MANEA (Glycoprotein endo-alpha-1,2-mannosidase), Homo sapiens [Q5SRI9]

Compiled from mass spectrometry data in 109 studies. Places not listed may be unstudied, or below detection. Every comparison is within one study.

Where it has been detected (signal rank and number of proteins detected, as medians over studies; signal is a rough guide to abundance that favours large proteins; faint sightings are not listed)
- LNCaP cells; no. 2300 of 6100 (6 studies, 1100 to 3200)
- patient-derived tumoroids; no. 2400 of 6600 (1 study)
- LNCaP AI cells; no. 2500 of 6700 (1 study)
- AMO-1 cells; no. 2200 of 5300 (1 study)
- hESC-derived organoids; no. 2600 of 7200 (1 study)
- soleus muscle; no. 2500 of 5800 (1 study)
- NCI-H929 cells; no. 3200 of 8500 (1 study)
- cultured adipocytes; no. 2700 of 6000 (1 study)
- fibroblasts; no. 3700 of 7600 (1 study)
- 2-cell embryo; no. 3500 of 6100 (1 study)
- OVCAR-3 cells; no. 3900 of 7300 (1 study)
- proximal tubular epithelial cells; no. 3700 of 6400 (1 study)
- OPM-2 cells; no. 4100 of 8100 (1 study)
- DAOY cells; no. 3900 of 7000 (1 study)
- Huh7 cells (Homo sapiens with MERS coronavirus); no. 3900 of 6900 (1 study)
- OV231 cells; no. 4000 of 7200 (1 study)
- HepG2 cells; no. 4100 of 7300 (3 studies, 3500 to 4200)
- HT-1080 cells; no. 4500 of 8900 (1 study)
- HAP1 cells; no. 4300 of 7900 (2 studies, 3800 to 4700)
- HMy2.C1R cells; no. 4300 of 7700 (1 study)
- hepatocytes; no. 3500 of 5100 (1 study)
- liver spheroids; no. 3800 of 5900 (1 study)
- pericytes (Homo sapiens with Severe acute respiratory syndrome coronavirus 2); no. 4000 of 6500 (1 study)
- prostate cancer cells; no. 4800 of 9600 (1 study)
- pericytes (Homo sapiens with Human immunodeficiency virus 1 with Severe acute respiratory syndrome coronavirus 2); no. 4000 of 6500 (1 study)
- pericytes; no. 4000 of 6500 (1 study)
- Huh7 cells (Homo sapiens with SARS coronavirus); no. 4000 of 6500 (1 study)
- Ramos cells; no. 4200 of 6800 (1 study)
- Flp-In T-REx 293 cells; no. 4600 of 8300 (1 study)
- umbilical vein endothelial cells; no. 4100 of 6700 (1 study)
- Huh7 cells; no. 4800 of 8600 (4 studies, 3900 to 7400)
- PEO1 cells; no. 4100 of 6300 (1 study)
- CD4+ T cells; no. 4600 of 7700 (2 studies, 4200 to 5000)
- HEK293 cells; no. 4600 of 7900 (10 studies, middle half 4300 to 5600)
- BE(2)-C cells; no. 4500 of 7400 (1 study)
- THP-1 cells; no. 4200 of 6200 (1 study)
- H441 cells; no. 4700 of 7700 (2 studies, 4300 to 5100)
- KM12 cells; no. 4400 of 6700 (1 study)
- U-87 MG cells; no. 4800 of 7900 (2 studies, 4500 to 5200)
- CD8+ CAR-T cells; no. 4300 of 6400 (1 study)
- D283 Med cells; no. 5300 of 9600 (1 study)
- glioma stem cells; no. 5100 of 8500 (2 studies, 3800 to 6400)
- RKO cells; no. 4800 of 7300 (1 study)
- AML cells; no. 4600 of 6600 (1 study)
- prostate cancer organoids; no. 4800 of 7100 (1 study)
- T-REx-293 cells; no. 5400 of 8900 (1 study)
- PC-3 cells; no. 5300 of 8300 (2 studies, 4700 to 5900)
- A549 cells; no. 5400 of 8700 (2 studies, 5200 to 5600)
- LP-1 cells; no. 5300 of 8100 (1 study)
- HT-29 cells; no. 5400 of 8300 (2 studies, 4700 to 6200)
- cholangiocytes; no. 5200 of 7500 (1 study)
- HCT116 cells; no. 5700 of 9000 (2 studies, 4900 to 6400)
- colorectal tumor; no. 6100 of 10000 (1 study)
- HEK293T cells; no. 5600 of 8600 (3 studies, 4400 to 5600)
- JJN-3 cells; no. 5600 of 8400 (1 study)
- IMR-90 cells; no. 5700 of 8500 (1 study)
- 1321N1 cells; no. 6400 of 11000 (1 study)
- LS180 cells; no. 6500 of 11000 (1 study)
- neural stem cells; no. 5700 of 8400 (2 studies, 4600 to 6800)
- aortic endothelial cells; no. 5900 of 8600 (1 study)
- NCI-H660 cells; no. 6200 of 9500 (1 study)
- Merkel cell carcinoma xenograft tumor (Homo sapiens with Mus musculus); no. 6900 of 11000 (1 study)
- SK-MEL-28 cells; no. 7000 of 11000 (1 study)
- MDA-MB-468 cells; no. 7200 of 11000 (1 study)

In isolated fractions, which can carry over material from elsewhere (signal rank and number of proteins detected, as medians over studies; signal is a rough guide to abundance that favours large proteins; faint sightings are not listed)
- PANC-1 cells, culture medium; no. 150 of 1200 (1 study)
- MIA PaCa-2 cells, culture medium; no. 170 of 1100 (1 study)
- AMO-1 cells, cell surface; no. 980 of 3400 (1 study)
- rhabdomyosarcoma cells, membranes; no. 1300 of 4500 (1 study)

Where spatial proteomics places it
- golgi apparatus; liver, HEK293 cells, SGBS adipocytes
- Golgi apparatus, including endosome and lysosome; MCF7 cells, NCI-H322 cells

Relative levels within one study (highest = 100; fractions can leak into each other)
- bone cancer cell lines 100, prostate cancer cell lines 74, kidney cancer cell lines 71, lung cancer cell lines 66, down to thyroid cancer cells 30
- BT-549 cells 100, MDA-MB-453 cells 93, SUM185PE cells 67, MDA-MB-231 cells 57, down to HCC2157 cells 44

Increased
- EBV infection (2 days) vs uninfected — primary B cells isolated from human peripheral blood and cultured — 1.4× (n=3)
- EBV infection (4 days) vs uninfected — primary B cells isolated from human peripheral blood and cultured — 1.8× (n=3)
- EBV infection (7 days) vs uninfected — primary B cells isolated from human peripheral blood and cultured — 1.8× (n=3)
- EBV infection (14 days) vs uninfected — primary B cells isolated from human peripheral blood and cultured — 2.5× (n=3)
- EBV infection (28 days) vs uninfected — primary B cells isolated from human peripheral blood and cultured — 2.9× (n=3)
- FBL knockdown vs scrambled control, 96 h — cultured human cells — 1.5× (n=3)
- STM METTL3 inhibitor vs DMSO — cultured human cells — 1.4× (n=4)
- embryoid body differentiation vs undifferentiated stem cells — embryoid bodies differentiated from human HS980 embryonic stem cells vs human HS980 embryonic stem cells — 1.3× (n=3)
- AAV5 triple transfection (72 h) vs mock transfection — human FreeStyle 293-F (HEK293) suspension cells — 2.1× (n=3)
- induced hepatocytes vs iPSCs, both control — induced hepatocytes differentiated from human iPSCs in culture vs human induced pluripotent stem cells — 1.5× (n=5)
- day 14 of neuronal induction vs undifferentiated iPSCs — human iPSC-derived cells carrying doxycycline-inducible NGN2, cultured feeder-free — 1.9× (n=3)
- day 17 of differentiation vs day 0 — human induced pluripotent stem cells differentiated into keratinocytes in culture — 1.7× (n=5)
- day 3 of neuronal differentiation vs undifferentiated iPSCs — human KOLF2.1J iPSCs differentiated into neurons in culture — 3.4× (n=5)
- day 7 of neuronal differentiation vs undifferentiated iPSCs — human KOLF2.1J iPSCs differentiated into neurons in culture — 1.6× (n=5)
- day 4 of differentiation vs day 0 iPSCs — human Ff-I01 iPSCs differentiated into hepatocyte-like cells in 2D culture — 8.5× (n=2)
- day 7 of differentiation vs day 0 iPSCs — human Ff-I01 iPSCs differentiated into hepatocyte-like cells in 2D culture — 5.7× (n=3)
- day 9 of differentiation vs day 0 iPSCs — human Ff-I01 iPSCs differentiated into hepatocyte-like cells in 2D culture — 3.8× (n=3)
- day 11 of differentiation vs day 0 iPSCs — human Ff-I01 iPSCs differentiated into hepatocyte-like cells in 2D culture — 2.6× (n=3); this study has 3 more such comparisons
- LNCaP prostate cancer cells vs benign RWPE-1 cells, both in MEM — human LNCaP prostate cancer cells vs human RWPE-1 benign prostate epithelial cells — 1.7× (n=3)
- compound T (48 h) vs DMSO — human LNCaP cells — 1.8× (n=3)
- day 8 vs day 0 of neuronal induction, 3D culture — human ReNcell neural stem cells differentiated into neurons — 5.4× (n=2)
- SW620 vs SW480 cells — human SW620 colorectal adenocarcinoma cells vs human SW480 colorectal adenocarcinoma cells — 1.3× (n=3)
- temozolomide for 6 days vs untreated — human U251 glioblastoma cells under continuous temozolomide treatment — 1.6× (n=5)
- temozolomide for 10 days vs untreated — human U251 glioblastoma cells under continuous temozolomide treatment — 1.5× (n=5)

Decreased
- 5 µM cvxIAA (3 h) vs DMSO (3 h) — human A431 Sac1-degron cells — quantified only in DMSO (n=3)
- 14 days of differentiation (PBS) vs undifferentiated — human neural stem cells differentiated in culture for 14 days vs human neural stem cells in culture — 2.3× (n=3)
- 5 µM FRB56 vs untreated — patient-derived GNS166 glioma stem cells cultured as adherent neural stem cell cultures — 1.7× (n=4)
- hypoxia (1% O2, 1 week) vs normoxia (21% O2) — human HEK293 wild-type cells — 2× (n=3)
- CD44 siRNA knockdown vs control — human Hs578T breast cancer cells — 1.4× (n=3)
- NCGC-6782 (1 µM, 24 h) vs DMSO — human HT-1080 cells — 2.5× (n=4)
- dengue virus 2 infection vs mock, in empty-vector control cells — human Huh7.5 hepatoma cells transduced with lentivirus — 2.6× (n=5)
- day 14 of neuronal differentiation vs undifferentiated iPSCs — human KOLF2.1J iPSCs differentiated into neurons in culture — 1.6× (n=5)
- day 21 of neuronal differentiation vs undifferentiated iPSCs — human KOLF2.1J iPSCs differentiated into neurons in culture — 1.8× (n=5)
- day 28 of neuronal differentiation vs undifferentiated iPSCs — human KOLF2.1J iPSCs differentiated into neurons in culture — 2.4× (n=5)
- 10 nM R1881 vs ethanol vehicle — human LNCaP cells grown in charcoal-stripped serum medium — 1.9× (n=3)
- EZH2 inhibitor vs DMSO — human OCI-Ly18 diffuse large B cell lymphoma cells — 1.7× (n=4)
- 5 uM brequinar (7 days) vs DMSO — human PaTu-8902 pancreatic cancer cells — 1.7× (n=3)
- 10 µM TBBPS vs DMSO (4 days) — in vitro differentiated human SGBS adipocytes — 1.6× (n=4)

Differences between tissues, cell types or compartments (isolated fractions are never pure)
- membrane/organelle fraction vs cytosol, resting cells — Homo sapiens CD4+ T cells — 2.2× higher (n=3)
- nuclear fraction vs cytoplasmic fraction — Homo sapiens HEK293F cells — quantified only in nucleus input (n=4)
- microsomes vs cell lysate — human HEK293T cells expressing cleavable epitope-tagged SEC61b — 2.2× higher (n=3)
- ductal organoids vs exocrine tissue — Homo sapiens — quantified only in Ductal organoids (n=2)